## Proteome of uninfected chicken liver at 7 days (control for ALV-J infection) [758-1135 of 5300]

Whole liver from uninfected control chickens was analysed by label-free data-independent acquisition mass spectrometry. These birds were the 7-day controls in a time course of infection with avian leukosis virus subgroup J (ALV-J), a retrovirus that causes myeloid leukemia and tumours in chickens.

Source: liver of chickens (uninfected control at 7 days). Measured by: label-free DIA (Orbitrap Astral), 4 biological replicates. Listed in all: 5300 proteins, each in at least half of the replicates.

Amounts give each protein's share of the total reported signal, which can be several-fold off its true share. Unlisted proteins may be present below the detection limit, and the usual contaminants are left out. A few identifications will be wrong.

| Gene name | Name | Abundance (%) |
| --- | --- | --- |
| AMACR | Alpha-methylacyl-CoA racemase | 0.023 |
| RBM15B | RNA binding motif protein 15B | 0.023 |
| LMNA | Lamin-A | 0.023 |
| CTNNA1 | Catenin alpha-1 | 0.023 |
| GYS2 | Glycogen [starch] synthase | 0.023 |
| PPP2CA | Serine/threonine-protein phosphatase 2A catalytic subunit alpha isoform | 0.023 |
| APOA2 | Uncharacterized protein | 0.023 |
| ARHGAP35 | Rho GTPase-activating protein 35 | 0.023 |
| SKP1 | S-phase kinase-associated protein 1 | 0.023 |
| SPIA4 | Corticosteroid binding globulin | 0.023 |
| GMPS | GMP synthase (glutamine-hydrolyzing) | 0.023 |
| RPS26 | 40S ribosomal protein S26 | 0.023 |
| IDH3A | Isocitrate dehydrogenase | 0.023 |
| LOC107050662 | 26S proteasome non-ATPase regulatory subunit 8 | 0.023 |
| SNRPD3 | Small nuclear ribonucleoprotein Sm D3 | 0.023 |
| ALDH8A1 | Aldehyde dehydrogenase 8 family member A1 | 0.022 |
| CHST4 | Lysine--tRNA ligase | 0.022 |
| SF3B1 | Splicing factor 3b subunit 1 | 0.022 |
| LOC107056277 | Retinol dehydrogenase 11 | 0.022 |
| DBT | Dihydrolipoamide acetyltransferase component of pyruvate dehydrogenase complex | 0.022 |
| IPO5 | Importin 5 | 0.022 |
| TXNDC12 | Thioredoxin domain-containing protein 12 | 0.022 |
| CYP3A5 | Cytochrome P450 3A | 0.022 |
| TBPL2 | TATA box-binding protein-like 2 | 0.022 |
| SLC26A5 | Prestin | 0.022 |
| PCMT1 | Protein-L-isoaspartate(D-aspartate) O-methyltransferase | 0.022 |
| RPS15 | Small ribosomal subunit protein uS19 | 0.022 |
| SEPTIN7 | Septin | 0.022 |
| EIF4G1 | Eukaryotic translation initiation factor 4 gamma 1 | 0.022 |
| PAPSS2 | 3'-phosphoadenosine 5'-phosphosulfate synthase 2 | 0.022 |
| CYP51A1 | Lanosterol 14-alpha demethylase | 0.022 |
| SNRPD2 | Small nuclear ribonucleoprotein Sm D2 | 0.022 |
| FOXRED1 | FAD-dependent oxidoreductase domain-containing protein 1 | 0.022 |
| LMNB2 | Lamin-B2 | 0.022 |
| PSMA6 | Proteasome subunit alpha type | 0.022 |
| ACSS1B | Acetyl-coenzyme A synthetase | 0.022 |
| A2M | Alpha-2-macroglobulin | 0.022 |
| NDRG1 | N-myc downstream regulated 1 | 0.022 |
| FKBP1A | peptidylprolyl isomerase | 0.021 |
| DPP7 | Dipeptidyl peptidase 7 | 0.021 |
| HNRNPR | Heteroous nuclear ribonucleoprotein R | 0.021 |
| RAB2A | Ras-related protein Rab-2A | 0.021 |
| MVD | Diphosphomevalonate decarboxylase | 0.021 |
| G3BP2 | G3BP stress granule assembly factor 2 | 0.021 |
| PSMD6 | 26S proteasome non-ATPase regulatory subunit 6 | 0.021 |
| COPB1 | Coatomer subunit beta | 0.021 |
| ogchi | Alpha-1-acid glycoprotein | 0.021 |
| MRPS9 | Mitochondrial ribosomal protein S9 | 0.021 |
| SBDS | Ribosome maturation protein SBDS | 0.021 |
| SLCO1B3 | Solute carrier organic anion transporter family member | 0.021 |
| CHD6 | DNA helicase | 0.021 |
| PSAP | Prosaposin | 0.021 |
| STIP1 | Stress-induced-phosphoprotein 1 | 0.021 |
| SFPQ | Splicing factor proline and glutamine rich | 0.021 |
| PEX6 | Peroxisomal ATPase PEX6 | 0.021 |
| ACOT6 | Uncharacterized protein | 0.021 |
| RAD23A | UV excision repair protein RAD23 | 0.021 |
| LOC107050955 | Desmoplakin spectrin-like domain-containing protein | 0.021 |
| SLC27A4 | long-chain-fatty-acid--CoA ligase | 0.021 |
| ERP44 | Endoplasmic reticulum protein 44 | 0.021 |
| GLOD4 | Glyoxalase domain containing 4 | 0.021 |
| DYNC1H1 | Dynein heavy chain, cytosolic | 0.021 |
| SEC23A | Protein transport protein Sec23A | 0.021 |
| PSMC3 | Proteasome 26S subunit, ATPase 3 | 0.021 |
| HMGB1 | High mobility group protein B1 | 0.021 |
| STX12 | Syntaxin 12 | 0.021 |
| CTNNB1 | Catenin beta-1 | 0.021 |
| STT3A | Dolichyl-diphosphooligosaccharide--protein glycosyltransferase subunit STT3A | 0.021 |
| DMBT1 | SRCR domain-containing protein | 0.021 |
| YWHAG | 14-3-3 protein gamma | 0.021 |
| CTNND1 | Catenin delta 1 | 0.021 |
| SQRDL | Sulfide quinone reductase-like (yeast) | 0.021 |
| PBLD | Phenazine biosynthesis like protein domain containing | 0.021 |
| GLDC | Glycine dehydrogenase (decarboxylating), mitochondrial | 0.021 |
| ARPC5 | Actin-related protein 2/3 complex subunit 5 | 0.021 |
| GC | Vitamin D-binding protein | 0.021 |
| SELENBP1 | Methanethiol oxidase | 0.021 |
| SERPINH1 | Serpin H1 | 0.021 |
| SNX3 | Sorting nexin 3 | 0.021 |
| AMT | Aminomethyltransferase, mitochondrial | 0.02 |
| CAND1 | Cullin-associated NEDD8-dissociated protein 1 | 0.02 |
| DM5L | Flavin-containing monooxygenase 5 | 0.02 |
| MIM1 | Myeloid protein 1 | 0.02 |
| HDHD3 | Delta-aminolevulinic acid dehydratase | 0.02 |
| STOM | Stomatin | 0.02 |
| STBD1 | Starch binding domain 1 | 0.02 |
| NDUFA2 | NADH dehydrogenase [ubiquinone] 1 alpha subcomplex subunit 2 | 0.02 |
| RBP4 | Retinol-binding protein 4 | 0.02 |
| EHD3 | EH domain containing 3 | 0.02 |
| PREP | Prolyl endopeptidase | 0.02 |
| SEPHS3 | selenide, water dikinase | 0.02 |
| NDUFAB1 | Acyl carrier protein | 0.02 |
| BPNT1 | 3'(2'),5'-bisphosphate nucleotidase 1 | 0.02 |
| CYP2AC2 | Cytochrome P450, family 2, subfamily AC, polypeptide 2 | 0.02 |
| SULT1B1 | Sulfotransferase 1B1 | 0.02 |
| PGD | 6-phosphogluconate dehydrogenase, decarboxylating | 0.02 |
| GANC | Glucosidase alpha, neutral C | 0.02 |
| FAAH | Fatty acid amide hydrolase | 0.02 |
| FAM162A | Family with sequence similarity 162 member A | 0.02 |
| TM9SF3 | Transmembrane 9 superfamily member | 0.02 |
| CD36 | Platelet glycoprotein 4 | 0.02 |
| UBE2V2 | Ubiquitin-conjugating enzyme E2 variant 2 | 0.02 |
| A0A8V1A741 | Signal peptidase complex subunit 1 | 0.02 |
| PGLS | 6-phosphogluconolactonase | 0.02 |
| DCN | Decorin | 0.02 |
| COPZ1 | Coatomer subunit zeta | 0.02 |
| C19orf70 | MICOS complex subunit MIC13 | 0.02 |
| HM13 | Histocompatibility minor 13 | 0.02 |
| NARS | Asparagine--tRNA ligase, cytoplasmic | 0.02 |
| PSMC2 | 26S proteasome regulatory subunit 7 | 0.02 |
| NDUFA6 | NADH dehydrogenase [ubiquinone] 1 alpha subcomplex subunit 6 | 0.019 |
| SEC31B | SEC31 homolog B, COPII coat complex component | 0.019 |
| SNW1 | SNW domain-containing protein 1 | 0.019 |
| FADD | Fas associated via death domain | 0.019 |
| NAPA | NSF attachment protein alpha | 0.019 |
| FKBP4 | peptidylprolyl isomerase | 0.019 |
| SNX2 | Sorting nexin-2 | 0.019 |
| AP2A2 | AP-2 complex subunit alpha | 0.019 |
| PIK3CA | phosphatidylinositol-4,5-bisphosphate 3-kinase | 0.019 |
| PLIN4 | Perilipin | 0.019 |
| AKR1D1 | Aldo-keto reductase family 1 member D1 | 0.019 |
| PA2G4 | Proliferation-associated 2G4 | 0.019 |
| AP2B1 | AP complex subunit beta | 0.019 |
| PDCD10 | Programmed cell death protein 10 | 0.019 |
| HMOX1 | Heme oxygenase 1 | 0.019 |
| GLRX5 | Glutaredoxin 5 | 0.019 |
| CPPED1 | Serine/threonine-protein phosphatase CPPED1 | 0.019 |
| XYLB | Xylulose kinase | 0.019 |
| GOLGA3 | Golgin A3 | 0.019 |
| CMPK | UMP-CMP kinase | 0.019 |
| UBE2L3 | Ubiquitin conjugating enzyme E2 L3 | 0.019 |
| RPL37A | Large ribosomal subunit protein eL43 | 0.019 |
| CDH1 | Cadherin-1 | 0.019 |
| CAPZA2 | F-actin-capping protein subunit alpha-2 | 0.019 |
| TSPO | Translocator protein | 0.019 |
| IMPA1 | Inositol-1-monophosphatase | 0.019 |
| AGPS | Alkylglycerone-phosphate synthase | 0.019 |
| ACSM5 | medium-chain acyl-CoA ligase | 0.019 |
| ENTPD8 | Ectonucleoside triphosphate diphosphohydrolase 8 | 0.019 |
| MTTPL | Microsomal triglyceride transfer protein-like | 0.019 |
| TARS | threonine--tRNA ligase | 0.019 |
| VKORC1 | vitamin-K-epoxide reductase (warfarin-sensitive) | 0.019 |
| SEC22B | Vesicle-trafficking protein SEC22b | 0.019 |
| PSMC5 | 26S proteasome regulatory subunit 8 | 0.019 |
| MED4 | Mediator of RNA polymerase II transcription subunit 4 | 0.019 |
| IDI2 | isopentenyl-diphosphate Delta-isomerase | 0.019 |
| SNRPB | Small nuclear ribonucleoprotein-associated protein B' | 0.019 |
| MSH6 | DNA mismatch repair protein Msh6 | 0.019 |
| ACTN1 | Alpha-actinin-1 | 0.018 |
| RPS27 | 40S ribosomal protein S27 | 0.018 |
| P05419 | Neo-calmodulin | 0.018 |
| PKLR | Pyruvate kinase | 0.018 |
| CHDH | Choline dehydrogenase | 0.018 |
| MAGOH | Protein mago nashi homolog | 0.018 |
| ARPC2 | Arp2/3 complex 34 kDa subunit | 0.018 |
| GUSB | Glucuronidase beta | 0.018 |
| SCARB2 | Scavenger receptor class B member 2 | 0.018 |
| COPB2 | Coatomer subunit beta' | 0.018 |
| DNAJA3 | DnaJ heat shock protein family (Hsp40) member A3 | 0.018 |
| RPIA | ribose-5-phosphate isomerase | 0.018 |
| CAPZB | F-actin-capping protein subunit beta isoforms 1 and 2 | 0.018 |
| ASS1 | Argininosuccinate synthase | 0.018 |
| LSP1P1 | Lymphocyte-specific protein 1 pseudo 1 | 0.018 |
| CHCHD3 | Coiled-coil-helix-coiled-coil-helix domain containing 3 | 0.018 |
| ARPC1A | Actin-related protein 2/3 complex subunit | 0.018 |
| NIPSNAP2 | Nipsnap homolog 2 | 0.018 |
| MSN | Membrane-organizing extension spike protein | 0.018 |
| SLC2A2 | Solute carrier family 2, facilitated glucose transporter member 2 | 0.018 |
| PSMA7 | Proteasome subunit alpha type-7 | 0.018 |
| A2ML4 | Alpha-2-macroglobulin-like protein 1 | 0.018 |
| MCFD2 | Multiple coagulation factor deficiency 2 | 0.018 |
| PSMC6 | Proteasome 26S subunit, ATPase 6 | 0.018 |
| TUBGCP3 | Tubulin gamma complex associated protein 3 | 0.018 |
| THYN1 | Thymocyte nuclear protein 1 | 0.018 |
| GNG7 | Guanine nucleotide-binding protein subunit gamma | 0.018 |
| SEC13 | Protein SEC13 homolog | 0.018 |
| TXNDC5 | protein disulfide-isomerase | 0.018 |
| DDX6 | Probable ATP-dependent RNA helicase DDX6 | 0.018 |
| IARS | isoleucine--tRNA ligase | 0.018 |
| CLTA | Clathrin light chain | 0.018 |
| GALK1 | galactokinase | 0.018 |
| GSTT1L | glutathione transferase | 0.018 |
| SPTAN1 | Spectrin alpha chain, non-erythrocytic 1 | 0.018 |
| PCYT2 | ethanolamine-phosphate cytidylyltransferase | 0.018 |
| SARDH | Sarcosine dehydrogenase | 0.018 |
| LUM | Lumican | 0.018 |
| PCCB | Propionyl-CoA carboxylase beta chain, mitochondrial | 0.018 |
| MAMDC4 | MAM domain containing 4 | 0.018 |
| EDF1 | Endothelial differentiation-related factor 1 homolog | 0.018 |
| CTSV | Cathepsin V | 0.018 |
| DAZAP1 | DAZ associated protein 1 | 0.018 |
| L2HGDH | L-2-hydroxyglutarate dehydrogenase, mitochondrial | 0.018 |
| DAO | D-amino-acid oxidase | 0.018 |
| PDLIM1 | PDZ and LIM domain 1 | 0.018 |
| LOC426193 | Tetratricopeptide repeat protein 38 | 0.017 |
| LOC420562 | Short-chain specific acyl-CoA dehydrogenase, mitochondrial | 0.017 |
| TFG | Trafficking from ER to golgi regulator | 0.017 |
| ECHDC2 | Enoyl-CoA hydratase domain containing 2 | 0.017 |
| EIF1 | Eukaryotic translation initiation factor 1 | 0.017 |
| APOO | MICOS complex subunit | 0.017 |
| DARS | Aspartate--tRNA ligase, cytoplasmic | 0.017 |
| GK2 | glycerol kinase | 0.017 |
| SNRPB2 | U1 small nuclear ribonucleoprotein A | 0.017 |
| CHCHD10 | Coiled-coil-helix-coiled-coil-helix domain containing 10 | 0.017 |
| AHCYL1 | Adenosylhomocysteinase like 1 | 0.017 |
| TMSB4X | Thymosin beta 4, X-linked | 0.017 |
| NCDN | Neurochondrin | 0.017 |
| FUBP3 | Far upstream element binding protein 3 | 0.017 |
| IQGAP2 | IQ motif containing GTPase activating protein 2 | 0.017 |
| SYNE2 | Spectrin repeat containing nuclear envelope protein 2 | 0.017 |
| MT-ATP6 | ATP synthase F(0) complex subunit a | 0.017 |
| KHSRP | Far upstream element-binding protein 2 | 0.017 |
| SRSF6 | Serine and arginine rich splicing factor 6 | 0.017 |
| GPHN | Gephyrin | 0.017 |
| LONP1 | Lon protease homolog, mitochondrial | 0.017 |
| LOC426820 | SRCR domain-containing protein | 0.017 |
| EIF5 | Eukaryotic translation initiation factor 5 | 0.017 |
| S100A12 | Protein S100 | 0.017 |
| SFXN2 | Sidoreflexin | 0.017 |
| RAB6A | Ras-related protein Rab-6A | 0.017 |
| DNAJC3 | DnaJ homolog subfamily C member 3 | 0.017 |
| DHDH | Trans-1,2-dihydrobenzene-1,2-diol dehydrogenase | 0.017 |
| HNRNPDL | Heterogeneous nuclear ribonucleoprotein D-like | 0.017 |
| APOOL | MICOS complex subunit MIC27 | 0.017 |
| MSL3 | MSL complex subunit 3 | 0.017 |
| FOLR3 | Folate receptor-like domain-containing protein | 0.017 |
| SLC4A1 | Band 3 anion transport protein | 0.017 |
| BLMH | Bleomycin hydrolase | 0.017 |
| TPM2 | Tropomyosin 2 | 0.017 |
| SEC31A | Protein transport protein Sec31A | 0.017 |
| SEPTIN2 | Septin-2 | 0.017 |
| COQ3 | Ubiquinone biosynthesis O-methyltransferase, mitochondrial | 0.017 |
| ANP32E | Acidic leucine-rich nuclear phosphoprotein 32 family member E | 0.017 |
| EML4 | EMAP like 4 | 0.017 |
| BBOX1 | gamma-butyrobetaine dioxygenase | 0.017 |
| NME3 | Nucleoside diphosphate kinase | 0.017 |
| TLK2 | Tousled like kinase 2 | 0.017 |
| RAB14 | Ras-related protein Rab-14 | 0.017 |
| USO1 | USO1 vesicle transport factor | 0.017 |
| HEBP1 | Heme-binding protein 1 | 0.017 |
| ALYREF | Aly/REF export factor | 0.017 |
| HEXB | Beta-hexosaminidase | 0.017 |
| LOC100857197 | Uncharacterized protein | 0.017 |
| OSTC | Oligosaccharyltransferase complex subunit OSTC | 0.017 |
| CUL9 | Cullin-9 | 0.017 |
| NT5DC4 | 5'-nucleotidase domain containing 4 | 0.017 |
| MLEC | Malectin | 0.017 |
| ADI1 | Acireductone dioxygenase | 0.017 |
| FN1 | Fibronectin | 0.017 |
| ATP1B1 | Sodium/potassium-transporting ATPase subunit beta-1 | 0.016 |
| AP2M1 | AP-2 complex subunit mu | 0.016 |
| NPEPL1 | Aminopeptidase like 1 | 0.016 |
| COL4A2 | Collagen type IV alpha 2 chain | 0.016 |
| ELOB | Elongin B | 0.016 |
| PSMD4 | 26S proteasome non-ATPase regulatory subunit 4 | 0.016 |
| TGM2 | Protein-glutamine gamma-glutamyltransferase 2 | 0.016 |
| PROSC | Pyridoxal phosphate homeostasis protein | 0.016 |
| TMCO1 | Calcium load-activated calcium channel | 0.016 |
| CNOT11 | CCR4-NOT transcription complex subunit 11 | 0.016 |
| SNRPD1 | Small nuclear ribonucleoprotein Sm D1 | 0.016 |
| ANXA7 | Annexin | 0.016 |
| SARS1 | serine--tRNA ligase | 0.016 |
| SURF4 | Surfeit locus protein 4 | 0.016 |
| AIMP1 | Aminoacyl tRNA synthetase complex interacting multifunctional protein 1 | 0.016 |
| VPS35 | Vacuolar protein sorting-associated protein 35 | 0.016 |
| ACTR2 | Actin-related protein 2 | 0.016 |
| UBE2V1 | Ubiquitin-conjugating enzyme E2 variant 1 | 0.016 |
| LOC769729 | Uncharacterized protein | 0.016 |
| CMBL | Carboxymethylenebutenolidase homolog | 0.016 |
| MCCC1 | Methylcrotonoyl-CoA carboxylase 1 | 0.016 |
| CHCHD6 | MICOS complex subunit MIC25 | 0.016 |
| LARP4 | La ribonucleoprotein domain family member 4 | 0.016 |
| API5 | Apoptosis inhibitor 5 | 0.016 |
| PACSIN2 | Protein kinase C and casein kinase substrate in neurons protein 2 | 0.016 |
| GLRX3 | Glutaredoxin 3 | 0.016 |
| OPA1 | Dynamin-like GTPase OPA1, mitochondrial | 0.016 |
| PSMD5 | 26S proteasome non-ATPase regulatory subunit 5 | 0.016 |
| THOP1 | Thimet oligopeptidase | 0.016 |
| EIF3J | Eukaryotic translation initiation factor 3 subunit J | 0.016 |
| METTL7A | Methyltransferase like 7A | 0.016 |
| ABCE1 | ATP binding cassette subfamily E member 1 | 0.016 |
| UGGT1 | UDP-glucose glycoprotein glucosyltransferase 1 | 0.016 |
| CYP4V2 | Cytochrome P450 family 4 subfamily V member 2 | 0.016 |
| SET | SET nuclear proto-onco | 0.016 |
| LARP1 | La ribonucleoprotein 1, translational regulator | 0.016 |
| ESYT2 | Extended synaptotagmin 2 | 0.016 |
| PLEKHA5 | Pleckstrin homology domain containing A5 | 0.016 |
| SLC51A | Solute carrier family 51 subunit alpha | 0.016 |
| A1CF | APOBEC1 complementation factor | 0.016 |
| ECHDC1 | Ethylmalonyl-CoA decarboxylase | 0.016 |
| APOA1BP | NAD(P)H-hydrate epimerase | 0.016 |
| JMY | Junction mediating and regulatory protein, p53 cofactor | 0.016 |
| TIMM9 | Mitochondrial import inner membrane translocase subunit Tim9 | 0.016 |
| RAB11B | RAB11B, member RAS onco family | 0.016 |
| LRPAP1 | LDL receptor related protein associated protein 1 | 0.016 |
| SRPRB | Signal recognition particle receptor subunit beta | 0.016 |
| FUCA2 | Alpha-L-fucosidase | 0.016 |
| PPID | peptidylprolyl isomerase | 0.015 |
| ANXA2 | Annexin A2 | 0.015 |
| CSTF2 | Cleavage stimulation factor subunit 2 | 0.015 |
| CTTN1 | Src substrate protein p85 | 0.015 |
| EIF4E | Eukaryotic translation initiation factor 4E | 0.015 |
| TPT1 | Translationally-controlled tumor protein homolog | 0.015 |
| VNN2 | Vanin 2 | 0.015 |
| PSMB1 | Proteasome subunit beta | 0.015 |
| MRPL38 | Large ribosomal subunit protein mL38 | 0.015 |
| HPGD | 15-hydroxyprostaglandin dehydrogenase | 0.015 |
| SDR16C5 | Short chain dehydrogenase/reductase family 16C, member 5 | 0.015 |
| TIMM10 | Mitochondrial import inner membrane translocase subunit | 0.015 |
| SNX12 | Sorting nexin 12 | 0.015 |
| TOP1 | DNA topoisomerase I | 0.015 |
| NT5C2 | Cytosolic purine 5'-nucleotidase | 0.015 |
| FAM120C | Family with sequence similarity 120A | 0.015 |
| MRPL28 | Large ribosomal subunit protein bL28m | 0.015 |
| RCC2 | Regulator of chromosome condensation 2 | 0.015 |
| ENTPD5 | Ectonucleoside triphosphate diphosphohydrolase 5 | 0.015 |
| PLG | Plasminogen | 0.015 |
| AKR1E2 | Aldo-keto reductase family 1 member B1 | 0.015 |
| LOC107050163 | very-long-chain enoyl-CoA reductase | 0.015 |
| H6PD | Hexose-6-phosphate dehydrogenase/glucose 1-dehydrogenase | 0.015 |
| PRPF19 | Pre-mRNA-processing factor 19 | 0.015 |
| HEATR1 | HEAT repeat-containing protein 1 | 0.015 |
| CYB5B | Cytochrome b5 type B | 0.015 |
| KIF13B | Kinesin family member 13B | 0.015 |
| MRC1 | Mannose receptor C-type 1 | 0.015 |
| ABCB7 | Iron-sulfur clusters transporter ABCB7, mitochondrial | 0.015 |
| KYAT3 | Kynurenine--oxoglutarate transaminase 3 | 0.015 |
| PM20D1 | N-fatty-acyl-amino acid synthase/hydrolase PM20D1 | 0.015 |
| AGK | Acylglycerol kinase, mitochondrial | 0.015 |
| LOC415787 | Carboxylic ester hydrolase | 0.015 |
| NAA15 | N-alpha-acetyltransferase 15, NatA auxiliary subunit | 0.015 |
| PSMA3 | Proteasome subunit alpha type | 0.015 |
| BCKDHB | 3-methyl-2-oxobutanoate dehydrogenase (2-methylpropanoyl-transferring) | 0.015 |
| IARS2 | Isoleucine--tRNA ligase, mitochondrial | 0.015 |
| MTDH | Metadherin | 0.015 |
| ARPC3 | Actin-related protein 2/3 complex subunit 3 | 0.015 |
| KYNU | Kynureninase | 0.015 |
| CACNA1I | Voltage-dependent T-type calcium channel subunit alpha | 0.015 |
| A0A8V1AIS3 | Junctional adhesion molecule A | 0.015 |
| ALDH18A1 | Delta-1-pyrroline-5-carboxylate synthase | 0.015 |
| RER1 | Protein RER1 | 0.015 |
| OGN | Mimecan | 0.015 |
| KRT7 | Keratin 7 | 0.015 |
| ARPC1B | Actin related protein 2/3 complex subunit 1B | 0.015 |
| VCL | Vinculin | 0.015 |
| SH3BGRL | SH3 domain-binding glutamic acid-rich-like protein 1 | 0.015 |
| STRAP | Serine-threonine kinase receptor-associated protein | 0.015 |
| MVP | Major vault protein | 0.015 |
| GRPEL1 | GrpE protein homolog | 0.015 |
| GCLM | GCS light chain | 0.015 |
| HNRNPA1 | Heteroous nuclear ribonucleoprotein A1 | 0.015 |
| MRPL22 | Large ribosomal subunit protein uL22m | 0.015 |
| GSR | Glutathione reductase | 0.015 |
| SEPTIN4 | Septin-4 | 0.015 |
| OLA1 | Obg-like ATPase 1 | 0.015 |
| AACS | Acetoacetyl-CoA synthetase | 0.015 |
| NFS1 | cysteine desulfurase | 0.015 |
| VSNL1 | Visinin-like protein 1 | 0.015 |
| PSMD13 | 26S proteasome non-ATPase regulatory subunit 13 | 0.015 |
| BCL2L15 | BCL2 like 15 | 0.014 |
| DNAJA2 | DnaJ heat shock protein family (Hsp40) member A2 | 0.014 |
| DAP | Death associated protein | 0.014 |
| WBSCR27 | Methyltransferase like 27 | 0.014 |
| STT3B | dolichyl-diphosphooligosaccharide--protein glycotransferase | 0.014 |
| MRI1 | Methylthioribose-1-phosphate isomerase | 0.014 |
| SAMD9L | SAM9L protein | 0.014 |
| CLYBL | Citramalyl-CoA lyase | 0.014 |
| IER3IP1 | Immediate early response 3-interacting protein 1 | 0.014 |
| ETF1 | Eukaryotic peptide chain release factor subunit 1 | 0.014 |
| FKBP51 | peptidylprolyl isomerase | 0.014 |
| ABHD6 | Abhydrolase domain containing 6, acylglycerol lipase | 0.014 |
| A0A8V0X7S3 | Eukaryotic translation initiation factor 3 subunit C N-terminal domain-containing protein | 0.014 |
| DNAAF2 | Protein kintoun | 0.014 |
| HYI | Putative hydroxypyruvate isomerase | 0.014 |
| PEPD | Xaa-Pro dipeptidase | 0.014 |
| A0A8V0WZG9 | exodeoxyribonuclease III | 0.014 |
| A0A8V0YFA7 | Cytoskeleton associated protein 4 | 0.014 |
| DDB1 | DNA damage-binding protein 1 | 0.014 |